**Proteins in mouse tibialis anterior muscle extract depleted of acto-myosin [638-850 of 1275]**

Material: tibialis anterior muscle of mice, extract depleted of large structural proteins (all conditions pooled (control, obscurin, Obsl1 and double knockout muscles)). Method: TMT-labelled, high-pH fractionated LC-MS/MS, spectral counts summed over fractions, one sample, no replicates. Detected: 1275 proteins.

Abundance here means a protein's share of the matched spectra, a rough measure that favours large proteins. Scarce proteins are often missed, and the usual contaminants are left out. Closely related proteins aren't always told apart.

ATPase family AAA domain-containing protein 1 (gi|31560168): 0.022%; ATP-binding cassette sub-family B member 8, mitochondrial precursor (gi|27753995): 0.022%; heat shock protein beta-6 (gi|59958370): 0.022%; glyoxalase domain-containing protein 4 (gi|255003777): 0.022%; complement C3 preproprotein (gi|126518317): 0.021%; vesicle-fusing ATPase (gi|31543349): 0.021%; cytochrome b-c1 complex subunit 9 (gi|37574048): 0.021%; kinectin isoform X7 (gi|1039745652): 0.021%; nucleolin isoform X1 (gi|568908350): 0.021%; 40S ribosomal protein S3a (gi|254553321): 0.021%; peptidyl-prolyl cis-trans isomerase B precursor (gi|71774133): 0.021%; NADH dehydrogenase [ubiquinone] 1 alpha subcomplex subunit 11 (gi|226437665): 0.021%; PDZ and LIM domain protein 7 isoform c (gi|166197677): 0.021%; aminopeptidase B isoform 1 (gi|227499103): 0.021%; amine oxidase [flavin-containing] B (gi|257196228): 0.021%.
mitofusin-1 (gi|244793488): 0.021%; NADH dehydrogenase [ubiquinone] 1 beta subcomplex subunit 5, mitochondrial precursor (gi|27754144): 0.021%; protein CDV3 isoform c (gi|197313683): 0.021%; alanine aminotransferase 1 (gi|33413404): 0.021%; aldo-keto reductase family 1, member B10 (gi|71067102): 0.021%; T-complex protein 1 subunit gamma (gi|6753320): 0.021%; talin-2 (gi|163310736): 0.021%; phospholipid hydroperoxide glutathione peroxidase, nuclear isoform 1 (gi|90903233): 0.021%; transmembrane protein 65 isoform X1 (gi|568993558): 0.021%; inosine triphosphate pyrophosphatase isoform X1 (gi|1039759159): 0.021%; dnaJ homolog subfamily B member 5 isoform X1 (gi|568927077): 0.021%; dual specificity protein phosphatase 3 (gi|21312314): 0.021%; malectin precursor (gi|188497650): 0.021%; mitochondrial-processing peptidase subunit beta precursor (gi|95113671): 0.021%; eukaryotic translation initiation factor 3 subunit B (gi|29789343): 0.021%.
secernin-2 isoform X1 (gi|1039736792): 0.021%; xanthine dehydrogenase/oxidase (gi|77682555): 0.021%; coatomer subunit delta (gi|148747410): 0.021%; protein SET isoform 1 (gi|13591862): 0.021%; dual specificity phosphatase DUPD1 isoform X1 (gi|568988099): 0.021%; solute carrier family 12 member 2 (gi|124517716): 0.02%; serine/threonine-protein phosphatase 5 (gi|199559777): 0.02%; S-formylglutathione hydrolase isoform 2 (gi|13937355): 0.02%; ceruloplasmin isoform X2 (gi|1039763713): 0.02%; ubiquitin-protein ligase E3A isoform X1 (gi|1039778011): 0.02%; long-chain-fatty-acid--CoA ligase 6 isoform 1 (gi|75992911): 0.02%; myosin-11 isoform 2 (gi|241982718): 0.02%; heterogeneous nuclear ribonucleoprotein D0 isoform a (gi|116256512): 0.02%; carbonyl reductase (gi|113680352): 0.02%; V-type proton ATPase catalytic subunit A (gi|31560731): 0.02%.
ankyrin repeat domain-containing protein 2 (gi|9910130): 0.02%; mitogen-activated protein kinase 1 isoform X1 (gi|568995370): 0.02%; glycogen synthase kinase-3 alpha (gi|72384361): 0.02%; isoaspartyl peptidase/L-asparaginase (gi|31560239): 0.02%; ribosomal protein S6 kinase alpha-3 isoform X1 (gi|1039796034): 0.02%; vacuolar protein sorting-associated protein 13C (gi|122114537): 0.02%; cytochrome c oxidase subunit 6B1 (gi|13385090): 0.02%; vesicle-associated membrane protein-associated protein B (gi|31543940): 0.02%; T-complex protein 1 subunit beta (gi|126521835): 0.02%; protein LYRIC isoform X5 (gi|1039749364): 0.02%; proteasome subunit alpha type-6 isoform 1 (gi|6755198): 0.02%; dnaJ homolog subfamily A member 2 (gi|9789937): 0.02%; myelin protein P0 isoform MPZ precursor (gi|162139829): 0.02%; ras-related protein Rab-7a (gi|148747526): 0.02%; 1-acyl-sn-glycerol-3-phosphate acyltransferase gamma (gi|27229278): 0.02%.
dehydrogenase/reductase SDR family member 4 isoform 1 (gi|256220343): 0.02%; ATP-binding cassette sub-family F member 2 isoform 1 (gi|23956078): 0.02%; receptor expression-enhancing protein 5 (gi|161016826): 0.02%; 60S ribosomal protein L14 (gi|13385472): 0.02%; F-actin-capping protein subunit alpha-2 (gi|6671672): 0.018%; transmembrane anterior posterior transformation protein 1 (gi|71143116): 0.018%; basic leucine zipper and W2 domain-containing protein 2 (gi|31981160): 0.018%; 40S ribosomal protein S19 (gi|12963511): 0.018%; septin-7 isoform 1 (gi|28173550): 0.018%; dynamin-2 isoform 1 (gi|359751391): 0.018%; heat shock protein beta-3 (gi|9910272): 0.018%; 60S ribosomal protein L18 (gi|83699424): 0.018%; delta-sarcoglycan isoform X1 (gi|568973925): 0.018%; vacuolar protein sorting-associated protein 26A isoform b (gi|164518904): 0.018%; programmed cell death 6-interacting protein isoform 1 (gi|258547152): 0.018%.
protein Hook homolog 3 (gi|46559745): 0.018%; O-acetyl-ADP-ribose deacetylase MACROD1 (gi|170650601): 0.018%; H-2 class I histocompatibility antigen, D-B alpha chain precursor (gi|133778955): 0.018%; 3-ketoacyl-CoA thiolase A, peroxisomal precursor (gi|18700004): 0.018%; ADP-ribosylarginine hydrolase (gi|6680658): 0.018%; lipoamide acyltransferase component of branched-chain alpha-keto acid dehydrogenase complex, mitochondrial (gi|170172520): 0.018%; serine/threonine-protein kinase Nek9 (gi|158631240): 0.018%; epidermal growth factor receptor substrate 15-like 1 isoform X4 (gi|1039782272): 0.018%; eukaryotic translation initiation factor 3 subunit D (gi|125628629): 0.018%; phosphatidylinositol transfer protein alpha isoform (gi|6679337): 0.018%; xaa-Pro dipeptidase (gi|170650724): 0.018%; coatomer subunit beta (gi|15426055): 0.018%; dolichyl-diphosphooligosaccharide--protein glycosyltransferase subunit 2 precursor (gi|34996495): 0.018%; phosphatidylinositol 3,4,5-trisphosphate 5-phosphatase 2 isoform X1 (gi|1039777339): 0.018%; eukaryotic translation initiation factor 5B (gi|84043961): 0.018%.
importin subunit beta-1 (gi|88014720): 0.018%; N-alpha-acetyltransferase 15, NatA auxiliary subunit (gi|225543482): 0.018%; collagen alpha-1(VI) chain precursor (gi|6753484): 0.018%; histidine--tRNA ligase, cytoplasmic (gi|251823891): 0.017%; proteasome subunit alpha type-3 isoform X1 (gi|1039739964): 0.017%; aquaporin-1 (gi|6680710): 0.017%; UPF0598 protein C8orf82 homolog isoform 1 (gi|21735489): 0.017%; eukaryotic translation initiation factor 2 subunit 3, X-linked (gi|6753738): 0.017%; alpha-mannosidase 2x (gi|326937500): 0.017%; striatin-3 isoform 1 (gi|16418469): 0.017%; GMP synthase [glutamine-hydrolyzing] isoform X1 (gi|755503682): 0.017%; melanoma inhibitory activity protein 3 precursor (gi|124001582): 0.017%; nucleoside diphosphate kinase A (gi|37700232): 0.017%; oxysterol-binding protein 1 (gi|133504509): 0.017%; 60S ribosomal protein L6 isoform X1 (gi|568936990): 0.017%.
cytoplasmic dynein 1 intermediate chain 2 isoform X1 (gi|1039758946): 0.017%; spliceosome RNA helicase Ddx39b (gi|356995868): 0.017%; lactoylglutathione lyase (gi|165932331): 0.017%; nidogen-1 precursor (gi|171543883): 0.017%; gi|12025542: 0.017%; unconventional myosin-Ic isoform a (gi|124494242): 0.017%; glycerophosphocholine phosphodiesterase GPCPD1 isoform X3 (gi|1039762124): 0.017%; protein 4.1 isoform 1 (gi|190684669): 0.017%; hsc70-interacting protein (gi|19526912): 0.017%; inositol monophosphatase 1 isoform 1 (gi|31980942): 0.017%; fumarylacetoacetate hydrolase domain-containing protein 2A (gi|29366814): 0.017%; fermitin family homolog 2 (gi|67906179): 0.017%; protein transport protein Sec23A isoform X1 (gi|568979157): 0.017%; ras-related protein Rab-11A (gi|31980840): 0.017%; DDB1- and CUL4-associated factor 6 isoform X1 (gi|568911186): 0.017%.
mitochondrial peptide methionine sulfoxide reductase isoform 1 (gi|31981013): 0.017%; ribosome-releasing factor 2, mitochondrial isoform 1 (gi|225690549): 0.017%; protein cordon-bleu isoform 2 (gi|545479124): 0.016%; transferrin receptor protein 1 (gi|11596855): 0.016%; ras-related protein R-Ras precursor (gi|6677819): 0.016%; dystrobrevin alpha isoform X2 (gi|1039755555): 0.016%; alanine aminotransferase 2 (gi|27805389): 0.016%; UMP-CMP kinase (gi|165377065): 0.016%; dihydroorotate dehydrogenase (quinone), mitochondrial precursor (gi|9910194): 0.016%; methylthioribulose-1-phosphate dehydratase (gi|258613873): 0.016%; far upstream element-binding protein 2 (gi|163954948): 0.016%; presequence protease, mitochondrial precursor (gi|21699068): 0.016%; RAC-beta serine/threonine-protein kinase (gi|158937315): 0.016%; transaldolase (gi|33859640): 0.016%; FUN14 domain-containing protein 2 (gi|262050556): 0.016%.
laminin subunit beta-2 precursor (gi|31982223): 0.016%; PDZ and LIM domain protein 1 (gi|158635992): 0.016%; ER membrane protein complex subunit 1 isoform 1 precursor (gi|31542273): 0.016%; single-stranded DNA-binding protein, mitochondrial isoform 1 (gi|557786134): 0.016%; phosphomannomutase 2 (gi|8393988): 0.016%; vimentin (gi|31982755): 0.016%; band 3 anion transport protein (gi|6755560): 0.016%; NADH dehydrogenase [ubiquinone] 1 alpha subcomplex subunit 8 (gi|21312012): 0.016%; F-actin-capping protein subunit beta isoform c (gi|407027856): 0.016%; serine/threonine-protein phosphatase 2B catalytic subunit beta isoform isoform 1 (gi|45592930): 0.016%; dynactin subunit 2 isoform 3 (gi|28076935): 0.016%; NADH dehydrogenase [ubiquinone] 1 beta subcomplex subunit 3 (gi|13385054): 0.016%; transmembrane protein 11, mitochondrial isoform 1 (gi|27734998): 0.016%; bleomycin hydrolase (gi|30519997): 0.016%; methionine-R-sulfoxide reductase B3, mitochondrial (gi|28893017): 0.016%.
plastin-3 (gi|21704120): 0.016%; gamma-enolase isoform X1 (gi|568940589): 0.016%; tyrosine-protein phosphatase non-receptor type 11 isoform b (gi|158508568): 0.016%; emerin (gi|6679641): 0.016%; nucleolar protein 3 (gi|21313458): 0.016%; dual specificity mitogen-activated protein kinase kinase 4 isoform b (gi|22095023): 0.016%; NADH dehydrogenase [ubiquinone] 1 alpha subcomplex subunit 2 (gi|31981600): 0.016%; alpha-methylacyl-CoA racemase (gi|46518506): 0.016%; MAGUK p55 subfamily member 6 isoform b (gi|257900520): 0.016%; alpha-sarcoglycan precursor (gi|6677923): 0.016%; mitochondrial Rho GTPase 2 (gi|22122457): 0.016%; saccharopine dehydrogenase-like oxidoreductase isoform X1 (gi|1039727293): 0.016%; ADP-ribosylation factor 1 (gi|194353962): 0.016%; (E3-independent) E2 ubiquitin-conjugating enzyme UBE2O (gi|50234896): 0.016%; S-methyl-5'-thioadenosine phosphorylase (gi|45544618): 0.016%.
proline synthase co-transcribed bacterial homolog protein isoform X2 (gi|568953808): 0.016%; T-complex protein 1 subunit zeta (gi|6753324): 0.016%; ubiquinone biosynthesis O-methyltransferase, mitochondrial (gi|27369992): 0.016%; heat shock 70 kDa protein 12B (gi|21312236): 0.016%; COP9 signalosome complex subunit 3 (gi|6753488): 0.016%; wolframin (gi|6755997): 0.014%; annexin A7 (gi|160707956): 0.014%; 40S ribosomal protein S18 (gi|6755368): 0.014%; vigilin isoform X1 (gi|568908013): 0.014%; flavin reductase (NADPH) isoform 1 (gi|21450325): 0.014%; cysteine--tRNA ligase, cytoplasmic isoform 1 (gi|148747198): 0.014%; 60S ribosomal protein L13 (gi|33186863): 0.014%; myozenin-3 (gi|238550192): 0.014%; laminin subunit alpha-2 isoform X3 (gi|1039732207): 0.014%; probable D-lactate dehydrogenase, mitochondrial (gi|34328379): 0.014%.
cullin-3 isoform 2 precursor (gi|922960068): 0.014%; coatomer subunit alpha (gi|226823359): 0.014%; translational activator of cytochrome c oxidase 1 (gi|39930435): 0.014%; nicalin isoform X1 (gi|1039731829): 0.014%; TOM1-like protein 2 isoform a (gi|84875530): 0.014%; quinone oxidoreductase (gi|33859530): 0.014%; ubiquitin-conjugating enzyme E2 K isoform 1 (gi|31542956): 0.014%; histidine triad nucleotide-binding protein 1 (gi|33468857): 0.014%; LDLR chaperone MESD precursor (gi|228480219): 0.014%; 60S ribosomal protein L27 (gi|1039739292): 0.014%; NADH dehydrogenase [ubiquinone] iron-sulfur protein 8, mitochondrial (gi|406855423): 0.014%; cullin-2 (gi|170014698): 0.014%; serine beta-lactamase-like protein LACTB, mitochondrial precursor (gi|13507666): 0.014%; protein kinase C and casein kinase substrate in neurons protein 2 isoform X2 (gi|1039748888): 0.014%; long-chain fatty acid transport protein 1 isoform X1 (gi|568955460): 0.014%.
40S ribosomal protein S23 (gi|13195604): 0.014%; biliverdin reductase A precursor (gi|124487331): 0.014%; proteasome subunit alpha type-5 (gi|7106387): 0.014%; mitochondrial-processing peptidase subunit alpha precursor (gi|27502349): 0.014%; erlin-2 (gi|23956396): 0.014%; rho-related GTP-binding protein RhoC precursor (gi|160415213): 0.014%; transmembrane protein 143 (gi|160333480): 0.014%; 2-oxoisovalerate dehydrogenase subunit alpha, mitochondrial (gi|183396774): 0.014%; short/branched chain specific acyl-CoA dehydrogenase, mitochondrial (gi|17647119): 0.014%; FYVE and coiled-coil domain-containing protein 1 isoform X1 (gi|1039792183): 0.014%; eukaryotic translation initiation factor 4H isoform 1 (gi|15808988): 0.014%; protein ADP-ribosylarginine hydrolase-like protein 1 isoform X1 (gi|1039788776): 0.014%; malonyl-CoA-acyl carrier protein transacylase, mitochondrial isoform X2 (gi|568992130): 0.014%; probable threonine--tRNA ligase 2, cytoplasmic (gi|227908819): 0.014%; complex I intermediate-associated protein 30, mitochondrial (gi|31980802): 0.014%.
40S ribosomal protein S2 (gi|18087805): 0.014%; dimethylaniline monooxygenase (gi|568910480): 0.014%; glutamine synthetase (gi|31982332): 0.014%.